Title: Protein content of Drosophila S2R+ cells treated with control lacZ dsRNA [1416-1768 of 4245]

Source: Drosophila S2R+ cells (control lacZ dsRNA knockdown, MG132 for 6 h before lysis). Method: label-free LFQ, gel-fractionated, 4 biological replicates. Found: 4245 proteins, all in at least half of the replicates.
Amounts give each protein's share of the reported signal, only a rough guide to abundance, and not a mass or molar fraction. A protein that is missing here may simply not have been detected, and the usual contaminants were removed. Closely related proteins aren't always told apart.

CG30493;CG30496;l(2)08492 (RE73310p) [Q7JRC9]: 100 ppm; rump (FI21236p1) [Q9VHC7]: 100 ppm; nonA (Protein no-on-transient A) [Q04047]: 100 ppm; Tcs3 (Probable tRNA N6-adenosine threonylcarbamoyltransferase) [Q9VV41]: 100 ppm; EloC (Elongin C, isoform A) [Q7JWD6]: 100 ppm; Pmm45A (Phosphomannomutase 45A) [A1Z7P1]: 100 ppm; Prx5 (Peroxiredoxin-5) [Q960M4]: 100 ppm; Yod1 (Ubiquitin thioesterase Otu1) [Q9VRJ9]: 100 ppm; tral (Trailer hitch, isoform C) [M9PF14]: 100 ppm; Rpi (Ribose-5-phosphate isomerase, isoform B) [Q8MLS2]: 100 ppm; Art1 (Arginine methyltransferase 1) [Q9VGW7]: 100 ppm; par-6 (LD29223p) [O97111]: 100 ppm; Kap-alpha1 (Importin subunit alpha) [O76521]: 100 ppm; eIF2B-delta (eIF2B-delta, isoform B) [Q0E8X6]: 100 ppm; Edem1 (alpha-1,2-Mannosidase) [Q7JUF8]: 100 ppm; Dmel\CG17593 (PAT complex subunit CCDC47) [Q9VQR9]: 100 ppm; CG43367 (Uncharacterized protein, isoform C) [M9MRV7]: 100 ppm; Nup93-2 (Nuclear pore protein) [Q9VFE7]: 100 ppm; crn (Protein crooked neck) [P17886]: 100 ppm; Zasp52 (PDZ and LIM domain protein Zasp) [A1ZA47]: 100 ppm; Usp47 (Ubiquitin carboxyl-terminal hydrolase 47) [Q24574]: 99 ppm; eIF2B-gamma (eIF2B-gamma) [A1ZA22]: 99 ppm; uex (Unextended protein) [A0A0B7P9G0]: 99 ppm; mtSSB (Single-stranded DNA-binding protein, mitochondrial) [P54622]: 99 ppm; mRpS22 (GH07821p) [Q9VAY9]: 99 ppm; SKI3 (LP07472p) [Q6NNB2]: 99 ppm.
mEFTs (Elongation factor Ts, mitochondrial) [Q9VJC7]: 99 ppm; Zpr1 (Zinc finger protein ZPR1) [Q9W379]: 98 ppm; RpS26 (Small ribosomal subunit protein eS26) [P13008]: 98 ppm; Fas1 (Fasciclin-1) [P10674]: 98 ppm; Dmel\CG11883 (LD42374p) [Q8T008]: 98 ppm; Dmel\CG9581 (GH19483p) [Q9W5W7]: 98 ppm; ben (Ubiquitin-conjugating enzyme E2 N) [P35128]: 98 ppm; CG8525 (CG8525, isoform A) [Q7K209]: 98 ppm; CG5991 (CG5991, isoform A) [Q9VCE0]: 98 ppm; Dmel\CG5726 (RE28271p) [Q7JRH5]: 98 ppm; Dmel\CG1635 (LD44914p) [Q95TK5]: 97 ppm; ZAP3 (ZAP3, isoform C) [Q9W2Y5]: 97 ppm; Dmel\CG10413 (Solute carrier family 12 member 9) [Q9VJ75]: 97 ppm; S6k (Ribosomal protein S6 kinase) [Q94533]: 97 ppm; PhLP2 (Phosducin-like protein 2) [Q8MR62]: 97 ppm; CG3364 (GH17623p) [Q7K332]: 97 ppm; tmod (FI18705p1) [O46231]: 96 ppm; Letm1 (Mitochondrial proton/calcium exchanger protein) [P91927]: 96 ppm; Galphao (G protein alpha o subunit) [P16378]: 96 ppm; CG4751 (MPN domain-containing protein CG4751) [Q9VKJ1]: 96 ppm; Galphai (G protein alpha i subunit) [P20353]: 96 ppm; Dmel\CG15717 (CG15717-PA) [Q9VYG8]: 96 ppm; fray (Frayed, isoform A) [Q7KSD3]: 96 ppm; Setd3 (Actin-histidine N-methyltransferase) [Q9W3U1]: 95 ppm; Mccc2 (Probable methylcrotonoyl-CoA carboxylase beta chain, mitochondrial) [Q9V9A7]: 95 ppm; Srp54 (LD29830p) [Q9VL71]: 95 ppm.
Dmel\CG7800 (FI02011p) [Q9VHV3]: 95 ppm; CG4572-RC (Carboxypeptidase) [Q9VDT5]: 95 ppm; Madm (Nuclear receptor-binding protein homolog) [Q9Y0Y6]: 95 ppm; Pi3K21B (Pi3K21B, isoform B) [Q7KTZ2]: 95 ppm; eIF4G2 (Eukaryotic translation initiation factor 4G2, isoform A) [Q9VCH1]: 94 ppm; RhoGAP15B (Rho GTPase activating protein at 15B, isoform B) [Q0KHR5]: 94 ppm; Ziz (Zizimin ortholog, isoform I) [M9PF31]: 94 ppm; spg (Sponge, isoform D) [B7Z0R2]: 94 ppm; Cul3 (Cullin 3, isoform C) [Q9V475]: 94 ppm; Dlg5 (CG6509, isoform D) [M9PD90]: 94 ppm; l(2)06225 (ATP synthase, isoform A) [Q9VKM3]: 94 ppm; CG10467-RA (Aldose 1-epimerase) [Q9VRU1]: 94 ppm; TfIIS (Transcription elongation factor S-II) [P20232]: 94 ppm; CG6693 (J domain-containing protein CG6693) [Q9VGR7]: 94 ppm; tws (Protein phosphatase PP2A 55 kDa regulatory subunit) [P36872]: 93 ppm; CG7601 (Dehydrogenase/reductase SDR family protein 7-like) [Q9Y140]: 93 ppm; Nmd3 (EG:152A3.1 protein) [O46050]: 93 ppm; unk (RING finger protein unkempt) [Q86B79]: 93 ppm; Rac2 (Ras-related protein Rac2) [P48554]: 93 ppm; snf (U1 small nuclear ribonucleoprotein A) [P43332]: 93 ppm; l(2)k09913 (Lethal (2) k09913, isoform G) [A0A0B4LGC6]: 93 ppm; anon-WO0172774.24 (UBX domain-containing protein 4) [Q9Y114]: 93 ppm; CG7065 (Uncharacterized protein CG7065) [Q7YZA2]: 93 ppm; SPoCk (Calcium-transporting ATPase) [Q9VNR2]: 93 ppm; lqf (Liquid facets, isoform G) [M9PEM7]: 93 ppm; Vps20 (Vacuolar protein sorting 20, isoform A) [Q9W236]: 93 ppm.
fbp (Fructose-1,6-bisphosphatase, isoform C) [X2JES1]: 92 ppm; PpV (Serine/threonine-protein phosphatase 6 catalytic subunit) [Q27884]: 92 ppm; Ppat-Dpck (Bifunctional phosphopantetheine adenylyltransferase-Dephospho-CoA kinase) [Q9VRP4]: 92 ppm; noi (Splicing factor 3A subunit 3) [O46106]: 92 ppm; Coq8 (Coenzyme Q8) [Q9VYI6]: 92 ppm; SmB (Small nuclear ribonucleoprotein-associated protein B) [Q05856]: 92 ppm; CG18238 (GH28815p) [Q6NL44]: 92 ppm; eIF6 (Eukaryotic translation initiation factor 6) [P56538]: 91 ppm; Vps25 (Vacuolar protein-sorting-associated protein 25) [Q7JXV9]: 91 ppm; bocks (LEM domain-containing protein Bocksbeutel) [Q709R6]: 91 ppm; oya (Guanylate kinase) [Q9VTB3]: 91 ppm; Gnpnat (Probable glucosamine 6-phosphate N-acetyltransferase) [Q9VAI0]: 91 ppm; botv (Exostosin-3) [Q9XZ08]: 91 ppm; eff (Ubiquitin-conjugating enzyme E2-17 kDa) [P25867]: 91 ppm; Dhap-at (Dihydroxyacetone phosphate acyltransferase, isoform A) [Q9VBQ6]: 90 ppm; Trmt2a (tRNA (uracil(54)-C(5))-methyltransferase) [Q9VVV7]: 90 ppm; Acn (Acinus, isoform A) [Q9VJ12]: 90 ppm; rush (Pleckstrin homology domain-containing family F member 1 homolog) [O76902]: 90 ppm; CG11688 (Aminopeptidase) [Q8INH5]: 90 ppm; Fer1HCH (Ferritin heavy chain) [Q7KRU8]: 90 ppm; x16 (Serine/arginine-rich splicing factor x16) [Q9V3V0]: 90 ppm; DIP2 (DISCO interacting protein 2, isoform C) [M9PGJ0]: 89 ppm; Gs1l (Probable pseudouridine-5'-phosphatase) [Q94529]: 89 ppm; pths (ATP-dependent RNA helicase DDX47) [Q9VIF6]: 89 ppm; CG1218 (Histone PARylation factor 1-like) [Q9VNI3]: 89 ppm; Ufd1 (Ubiquitin fusion degradation protein 1 homolog) [Q9VTF9]: 89 ppm.
Zir (LD20667p) [Q9VPI9]: 89 ppm; Ns4 (Guanine nucleotide-binding protein-like 1) [Q9VIJ9]: 89 ppm; twin (poly(A)-specific ribonuclease) [Q9VCB6]: 89 ppm; DNAlig1 (DNA ligase 1) [Q9W1H4]: 89 ppm; Trp1 (Translocation protein 1, isoform D) [X2J9A4]: 88 ppm; PIG-T (Phosphatidylinositol glycan anchor biosynthesis class T) [Q9W3G0]: 88 ppm; Dmel\CG5510 (RE50040p) [Q9VCC2]: 88 ppm; GlcAT-I (Galactosylgalactosylxylosylprotein 3-beta-glucuronosyltransferase I) [O97422]: 88 ppm; sau (Golgi phosphoprotein 3 homolog sauron) [Q9VQ93]: 88 ppm; gammaTub23C (Tubulin gamma-1 chain) [P23257]: 88 ppm; Bap170 (Brahma associated protein 170kD) [A1Z6M0]: 88 ppm; Rtf1 (RNA polymerase-associated protein Rtf1) [Q9W261]: 88 ppm; Gmppa (Mannose-1-phosphate guanylyltransferase regulatory subunit alpha) [Q8SXU3]: 88 ppm; Uev1A (GEO06356p1) [Q9VRL1]: 88 ppm; Nepl3 (LD31822p) [Q9VMU6]: 87 ppm; RPA2 (CG9273 protein) [Q9VIH1]: 87 ppm; Pka-C1 (cAMP-dependent protein kinase catalytic subunit 1) [P12370]: 87 ppm; RhoGAP68F (Rho GTPase-activating protein 68F) [Q9VTU3]: 87 ppm; EndoB (Endophilin B) [Q8T389]: 87 ppm; SCAP (SREBP cleavage activating protein) [A1Z6J2]: 87 ppm; Dmel\CG11964 (LD41978p) [Q9VHJ7]: 86 ppm; Klp3A (EG:BACR25B3.9 protein) [Q9XZ29]: 86 ppm; Pacs (AT03104p) [Q8MRS5]: 86 ppm; CG31548 (Ketoreductase domain-containing protein) [Q8IPP8]: 86 ppm; CG6767 (CG6767, isoform A) [Q9VT32]: 86 ppm; SrpRbeta (Signal recognition particle receptor subunit beta) [Q9VSN9]: 86 ppm.
CG11779-RB (Mitochondrial import inner membrane translocase subunit TIM44) [Q9VDZ8]: 86 ppm; CG8810 (GEO02273p1) [A1Z933]: 86 ppm; Sbf (SET domain binding factor, isoform B) [Q7KSP6]: 86 ppm; CG32425 (Uncharacterized protein, isoform C) [Q9VPE1]: 86 ppm; CG13890 (Dodecenoyl-CoA delta-isomerase) [Q9W0M0]: 86 ppm; Dmel\CG15012 (GEO04055p1) [Q9VZE2]: 86 ppm; sbr (Nuclear RNA export factor 1) [Q9U1H9]: 86 ppm; mtgo (LD30602p) [Q9VJJ8]: 86 ppm; Gclm (GCS light chain) [Q9VCW6]: 85 ppm; pod1 (Coronin) [Q9W3W1]: 85 ppm; mahe (RNA helicase) [Q9W3M7]: 85 ppm; zetaCOP (Coat protein (Coatomer) zeta, isoform A) [Q9VV89]: 85 ppm; Rrp1 (Recombination repair protein 1) [P27864]: 85 ppm; CG5721 (Armadillo repeat-containing protein 6 homolog) [Q7K486]: 85 ppm; CG8414 (Polynucleotide 5'-hydroxyl-kinase NOL9) [A1ZA92]: 85 ppm; Slmap (Sarcolemmal membrane-associated protein) [Q9W5R5]: 85 ppm; Rab3GAP1 (Rab3 GTPase-activating protein catalytic subunit) [Q9VQ26]: 84 ppm; cN-IIIB (7-methylguanosine phosphate-specific 5'-nucleotidase) [Q9W197]: 84 ppm; Orct (Organic cation transporter protein) [Q9VCA2]: 84 ppm; CG3529 (CG3529, isoform C) [M9PF36]: 84 ppm; Pfdn6 (Probable prefoldin subunit 6) [Q9VW56]: 84 ppm; rudhira (Rudhira, isoform C) [Q9VYU0]: 84 ppm; Dhrs4 (Dehydrogenase/reductase 4) [Q9VRJ4]: 84 ppm; chb (CLIP-associating protein) [Q9NBD7]: 84 ppm; l(1)G0230 (ATP synthase, delta subunit, isoform A) [Q9W2X6]: 84 ppm; Exo84 (Exo84 ortholog, isoform A) [Q9VBI4]: 83 ppm.
Pak (Serine/threonine-protein kinase Pak) [Q9VI13]: 83 ppm; Tbc1d15-17 (TBC1 domain family member 15) [Q9VPL5]: 83 ppm; snRNP-U1-70K (U1 small nuclear ribonucleoprotein 70 kDa) [P17133]: 83 ppm; Top1 (DNA topoisomerase 1) [P30189]: 83 ppm; CG4364 (Pescadillo homolog) [Q9VL96]: 83 ppm; Acox57D-p (Acyl-coenzyme A oxidase) [Q9W2G9]: 83 ppm; Prp5 (Probable ATP-dependent RNA helicase DDX46) [Q9VXW2]: 83 ppm; Kaz (E3 ubiquitin-protein transferase MAEA) [Q8MSB1]: 83 ppm; betaG (IP10750p) [Q1WWB7]: 83 ppm; CG16868 (VWFA and cache domain-containing protein CG16868) [Q5BI42]: 83 ppm; blp (Mitochondrial import inner membrane translocase subunit Tim16) [Q9VF08]: 83 ppm; Cog2 (Conserved oligomeric Golgi complex subunit 2) [Q9VF78]: 82 ppm; raptor (Raptor, isoform B) [Q9W437]: 82 ppm; CG1518 (CG1518, isoform A) [Q9VRE0]: 82 ppm; XRCC1 (FI04011p) [Q9Y095]: 82 ppm; CG7518 (CG7518, isoform G) [A0A0B4K6U2]: 82 ppm; fra (Frazzled, isoform C) [A0A0B4LEX6]: 82 ppm; Su(fu) (Suppressor of fused homolog) [Q9VG38]: 82 ppm; loco (Regulator of G-protein signaling loco) [Q9VCX1]: 82 ppm; Rfk (Putative riboflavin kinase) [O76206]: 82 ppm; BubR1 (Bub1-related kinase) [A1Z6I7]: 82 ppm; CG4098-PA (Nudix hydrolase domain-containing protein) [Q9VV83]: 82 ppm; Patr-1 (Protein associated with topo II related-1, isoform A) [Q9VEN9]: 82 ppm; Ythdc1 (YTH domain-containing protein 1) [Q9VZQ1]: 81 ppm; cyp33 (Peptidyl-prolyl cis-trans isomerase E) [Q9V3G3]: 81 ppm; rumi (O-glucosyltransferase rumi) [Q8T045]: 81 ppm.
Dmel\CG18547 (IP11040p) [Q9VGF3]: 81 ppm; Prp40 (LD24714p) [Q9VQK5]: 81 ppm; dco (Discs overgrown protein kinase) [O76324]: 81 ppm; CG9471-RA (CG9471, isoform A) [Q9VH72]: 81 ppm; Mtap (S-methyl-5'-thioadenosine phosphorylase) [Q9V813]: 81 ppm; Sf3a1 (Splicing factor 3A subunit 1) [Q9VEP9]: 81 ppm; CG8475 (Probable phosphorylase b kinase regulatory subunit beta) [Q9VLS1]: 81 ppm; Pi4KIIalpha (Phosphatidylinositol 4-kinase type 2) [Q9VND3]: 80 ppm; CG3434 (Queuine tRNA-ribosyltransferase accessory subunit 2) [Q9VSZ6]: 80 ppm; Dmel\CG11790 (GH08893p) [Q8SWX6]: 80 ppm; Vps45 (Vacuolar protein sorting-associated protein 45) [Q9VHB5]: 80 ppm; anon-35F/36A (NIF3-like protein 1) [Q9NK57]: 80 ppm; Dmel\CG5608 (Protein VAC14 homolog) [Q9VG59]: 80 ppm; Rab10 (LD39986p) [O15971]: 80 ppm; Exo70 (Exocyst complex component 7) [Q9VSJ8]: 79 ppm; Atg9 (Autophagy-related 9, isoform A) [Q7JQL5]: 79 ppm; Ptpa (Serine/threonine-protein phosphatase 2A activator) [Q9VQQ0]: 79 ppm; Fis1 (Mitochondrial fission 1 protein) [B7YZT2]: 79 ppm; Liprin-alpha (LD33094p) [Q9VM93]: 79 ppm; Ntan1 (N-terminal amidohydrolase 1, isoform C) [Q7KIS4]: 79 ppm; Grx5 (Glutaredoxin-related protein 5, mitochondrial) [Q8SXQ5]: 79 ppm; cnn (Centrosomin) [P54623]: 79 ppm; Lis-1 (Lissencephaly-1 homolog) [Q7KNS3]: 79 ppm; Taf1 (Transcription initiation factor TFIID subunit 1) [P51123]: 79 ppm; tzn (CG4365, isoform B) [Q9I7P8]: 79 ppm; Bhmt (Betaine-homocysteine S-methyltransferase) [Q9VJ31]: 79 ppm.
Dmel\CG14434 (CG14434-PA) [Q9W3U9]: 79 ppm; Ddx1 (ATP-dependent RNA helicase Ddx1) [Q9VNV3]: 79 ppm; su(f) (Protein suppressor of forked) [P25991]: 78 ppm; COX5A (Cytochrome c oxidase subunit 5A, mitochondrial) [Q94514]: 78 ppm; mof (Histone acetyltransferase MOF) [O02193]: 78 ppm; DAAM (Dishevelled associated activator of morphogenesis, isoform A) [Q7YZA4]: 78 ppm; cg12129 (LD21545p) [Q7JW66]: 78 ppm; dom (Helicase domino) [Q9NDJ2]: 78 ppm; bcn92 (LYR motif-containing protein 4 homolog) [O46098]: 78 ppm; Arl8 (ADP-ribosylation factor-like protein 8) [Q9VHV5]: 78 ppm; Cbs (Cystathionine beta-synthase) [Q9VRD9]: 78 ppm; kz (Probable ATP-dependent RNA helicase kurz) [O46072]: 77 ppm; RpL29 (Large ribosomal subunit protein eL29) [Q24154]: 77 ppm; koi (Klaroid, isoform D) [A1Z6Q0]: 77 ppm; PolE2 (DNA polymerase epsilon subunit 2) [Q9VRQ7]: 77 ppm; CHKov2 (CHK domain ov2) [Q9VBS0]: 77 ppm; Dmel\CG12121 (RE59932p) [Q9W366]: 77 ppm; CG32576 (Uncharacterized protein, isoform A) [Q8IR19]: 77 ppm; CG1677-RA (CG1677, isoform A) [Q9W3R9]: 77 ppm; Rfc37 (Replication factor C subunit 2) [Q9VX15]: 77 ppm; CG7945 (CG7945, isoform A) [Q95RY2]: 77 ppm; CG6073 (Protein HGH1 homolog) [Q9VBG6]: 76 ppm; ATPsynB (ATP synthase subunit b, mitochondrial) [Q94516]: 76 ppm; Non3 (Ribosome production factor 2 homolog) [Q9VEB3]: 76 ppm; ric8a (Chaperone Ric-8) [Q9W358]: 76 ppm; Ufm1 (Ubiquitin-fold modifier 1) [A8DYH2]: 76 ppm.
GstE13 (Glutathione S transferase E13, isoform A) [Q7JVI6]: 76 ppm; Mink (LD43724p) [Q9VC08]: 76 ppm; Tdp1 (Tyrosyl-DNA phosphodiesterase 1) [Q9VQM4]: 76 ppm; Gpdh1 (Glycerol-3-phosphate dehydrogenase [NAD(+)], cytoplasmic) [P13706]: 75 ppm; Fundc1 (RE45833p) [Q9VL16]: 75 ppm; Pka-R2 (cAMP-dependent protein kinase type II regulatory subunit) [P81900]: 75 ppm; east (EG:133E12.4 protein) [O46048]: 75 ppm; Ptp61F (Tyrosine-protein phosphatase non-receptor type 61F) [Q9W0G1]: 75 ppm; Dmel\CG1951 (LD39455p) [Q9VAR0]: 75 ppm; Ctps (CTP synthase) [Q9VUL1]: 75 ppm; galla-2 (MIP18 family protein galla-2) [Q9VTC4]: 75 ppm; Prp31 (U4/U6 small nuclear ribonucleoprotein Prp31) [Q9VUM1]: 75 ppm; Otud6 (ubiquitinyl hydrolase 1) [Q9VUN9]: 75 ppm; Acf1 (ATP-dependent chromatin assembly factor large subunit) [Q9V9T4]: 74 ppm; Dmel\CG5126 (LD42035p) [Q9VPY7]: 74 ppm; Dmel\CG12608 (LD30439p) [Q9VXW3]: 74 ppm; LSm1 (U6 snRNA-associated Sm-like protein LSm1) [Q9W2K2]: 74 ppm; EMC7 (ER membrane protein complex subunit 7) [A1ZA83]: 74 ppm; Adgf-A (Adenosine deaminase-related growth factor A) [Q9VVK5]: 74 ppm; robl (Dynein light chain roadblock) [Q7KMS3]: 74 ppm; Ugt317A1 (RE07815p) [Q9W228]: 73 ppm; CG2277 (CG2277, isoform C) [X2JCB6]: 73 ppm; Grasp65 (Grasp65) [Q9VW57]: 73 ppm; Lpin (Lipin, isoform C) [A0A0B4JD00]: 73 ppm; Fam114A (FI01459p) [Q9VF39]: 73 ppm; CG3702 (CG3702, isoform A) [Q9VQX6]: 73 ppm.
CG2051 (CG2051, isoform A) [Q0KIB3]: 73 ppm; vih (Ubiquitin-conjugating enzyme E2 C) [Q9VTY6]: 73 ppm; CG9425 (CG9425, isoform B) [Q9VUH9]: 73 ppm; gig (Gigas, isoform B) [M9PD17]: 72 ppm; AlaRS-m (Alanine--tRNA ligase, mitochondrial) [Q9VRJ1]: 72 ppm; PSMG1 (Proteasome assembly chaperone 1) [Q9VNI4]: 72 ppm; Alsin2 (Putative RNA-binding protein Alsin2) [Q9VVI1]: 72 ppm; NELF-B (Negative elongation factor B) [Q9Y113]: 72 ppm; Cyp6u1 (Probable cytochrome P450 6u1) [Q9V979]: 72 ppm; Ufc1 (Ubiquitin-fold modifier-conjugating enzyme 1) [Q7K1Z5]: 72 ppm; Ublcp1 (Ubiquitin-like domain-containing CTD phosphatase 1) [Q9XZ16]: 72 ppm; Gar1 (H/ACA ribonucleoprotein complex subunit 1) [Q7KVQ0]: 72 ppm; shtd (Shattered) [Q9VXV3]: 72 ppm; Tango4 (Pleiotropic regulator 1) [Q9VYQ9]: 72 ppm; CG6512 (CG6512, isoform A) [Q8T4G5]: 72 ppm; LRP1 (LDL receptor protein 1, isoform G) [A1Z7C4]: 71 ppm; Dmel\CG13220 (GEO09659p1) [Q6NP72]: 71 ppm; Prp16 (RNA helicase) [Q9VY54]: 71 ppm; BcDNA:LD06317 (GEO05053p1) [Q9W0P4]: 71 ppm; Dad1 (Dolichyl-diphosphooligosaccharide--protein glycosyltransferase subunit DAD1) [Q9VLM5]: 71 ppm; nej (Nejire, isoform E) [M9PH39]: 71 ppm; SpdS (Spermidine synthase, isoform A) [Q9VHA1]: 71 ppm; Prat (Amidophosphoribosyltransferase) [Q27601]: 71 ppm; Gmer (Probable GDP-L-fucose synthase) [Q9W1X8]: 71 ppm; Dmel\CG13901 (Protein DPCD) [Q9W0M5]: 71 ppm; imd (Protein immune deficiency) [Q7K4Z4]: 71 ppm.
Ubr3 (E3 ubiquitin-protein ligase Ubr3) [Q9W3M3]: 70 ppm; Dmel\CG10098 (LD30995p) [Q9VI64]: 70 ppm; cno (Canoe, isoform E) [Q9VN82]: 70 ppm; CG2100 (CG2100, isoform A) [Q9VNH2]: 70 ppm; tum (Rac GTPase-activating protein 1) [A1Z9I5]: 70 ppm; Syp (Syncrip, isoform R) [A0A0B4KGK8]: 70 ppm; Ns2 (Nuclear GTP binding protein) [Q7JXU4]: 70 ppm; Trm1 (tRNA (guanine(26)-N(2))-dimethyltransferase) [Q9VK89]: 70 ppm; Nubp2 (Cytosolic Fe-S cluster assembly factor Nubp2 homolog) [Q9VPD2]: 70 ppm; Incenp (Inner centromere protein, isoform C) [A0A0B4LFQ2]: 69 ppm; Tnpo-SR (Transportin-3) [Q9VQG0]: 69 ppm; Tbce (Tubulin-specific chaperone E) [A1Z6J5]: 69 ppm; Caf1-180 (Chromatin assembly factor 1, p180 subunit) [Q9W3D1]: 69 ppm; kto (Mediator of RNA polymerase II transcription subunit 12) [Q9VW47]: 69 ppm; UbcE2M (Nedd8-conjugating enzyme UbcE2M) [Q9VSF3]: 69 ppm; CG3566 (CG3566, isoform C) [Q8SY77]: 68 ppm; UbcE2H (Ubiquitin-conjugating enzyme E2 H) [Q7JW03]: 68 ppm; CG9112 (Reticulocalbin-3) [M9PC74]: 68 ppm; dsh (Segment polarity protein dishevelled) [P51140]: 68 ppm; Ndc1 (Nucleoporin Ndc1) [Q9VCG4]: 68 ppm; Dlst (Dihydrolipoyllysine-residue succinyltransferase component of 2-oxoglutarate dehydrogenase complex, mitochondrial) [Q9VGQ1]: 68 ppm; Dmel\CG14480 (AT07420p) [Q7JWU9]: 68 ppm; sno (Protein strawberry notch) [A8JUV0]: 68 ppm; Gga (Golgi-localized, gamma-adaptin ear containing, ARF binding protein) [Q9W329]: 68 ppm; Dys (Dystrophin, isoforms A/C/F/G/H) [Q9VDW6]: 67 ppm; CG15014 (THUMP domain-containing protein 1 homolog) [Q9VZD8]: 67 ppm.
sws (Neuropathy target esterase sws) [Q9U969]: 67 ppm; Mad1 (FI09619p) [Q7KND8]: 67 ppm; CG9798 (Elongation of very long chain fatty acids protein) [Q95T98]: 67 ppm; Nmnat (Nicotinamide-nucleotide adenylyltransferase) [Q9VC03]: 67 ppm; mip130 (LD07342p) [Q9W542]: 67 ppm; Elp6 (Elongator complex protein 6) [Q9VFW4]: 67 ppm; Glg1 (Golgi complex-localized glycoprotein 1, isoform A) [Q9VP27]: 67 ppm; SCAR (Wiskott-Aldrich syndrome protein family member) [Q9VKM2]: 67 ppm; Ivd (Isovaleryl-CoA dehydrogenase, mitochondrial) [Q9VSL9]: 67 ppm; ctp (Dynein light chain 1, cytoplasmic) [Q24117]: 67 ppm; CG5382 (Zinc finger protein-like 1 homolog) [Q9VD26]: 67 ppm; glob1 (Globin 1, isoform A) [Q9VF15]: 66 ppm; ash2 (Set1/Ash2 histone methyltransferase complex subunit ASH2) [Q94545]: 66 ppm; Dsp1 (High mobility group protein DSP1) [Q24537]: 66 ppm; kay (Transcription factor kayak, isoforms A/B/F) [P21525]: 66 ppm; Sec15 (Exocyst complex component 6) [Q9VDE6]: 66 ppm; Pex11 (Peroxin 11) [Q7JZE1]: 66 ppm; CG8230 (Dymeclin) [Q7KNA0]: 66 ppm; Ude (Uracil-DNA degrading factor, isoform B) [Q7KS11]: 66 ppm; Polr1C (DNA-directed RNA polymerases I and III subunit RPAC1) [Q9VMX3]: 66 ppm; CG9853 (Golgi to ER traffic protein 4 homolog) [Q9VN19]: 66 ppm; Patronin (Patronin) [A1ZAU8]: 66 ppm; Dmel\CG6984 (Enoyl-CoA hydratase domain-containing protein 3, mitochondrial) [Q7K1C3]: 66 ppm; CG7477 (RE59232p) [Q9VEG8]: 65 ppm; anon2A5 (RE28913p) [Q9VES8]: 65 ppm; Tailor (Terminal uridylyltransferase Tailor) [Q9VI58]: 65 ppm.
RtcB (RNA-splicing ligase RtcB homolog) [Q9VIW7]: 65 ppm; CG11583 (Ribosome biogenesis protein BRX1 homolog) [Q9VZE6]: 65 ppm; Sec5 (Exocyst complex component 2) [Q9VQQ9]: 65 ppm; hang (Zinc finger protein hangover) [Q9VXG1]: 65 ppm; Dmel\CG13384 (SD05512p) [Q8MSR2]: 65 ppm; Dmel\CG17219 (Histidine protein methyltransferase 1 homolog) [Q9VQK8]: 65 ppm; CG5412 (Esterase CG5412) [Q9VDL1]: 65 ppm; Brat1 (Integrator complex assembly factor Brat1) [Q9VDE8]: 65 ppm; CG31126 (BolA-like protein DDB_G0274169) [Q9VC53]: 65 ppm; Ire1 (Inositol-requiring enzyme-1) [A8JR46]: 65 ppm; Ent2 (Equilibrative nucleoside transporter 2, isoform A) [Q9VMB6]: 65 ppm; IntS11 (Integrator complex subunit 11) [Q9VAH9]: 64 ppm; Coq9 (Ubiquinone biosynthesis protein COQ9, mitochondrial) [Q8MKN0]: 64 ppm; ncm (Pre-mRNA-splicing factor CWC22 homolog) [Q9VJ87]: 64 ppm; CG1542 (Probable rRNA-processing protein EBP2 homolog) [Q9V9Z9]: 64 ppm.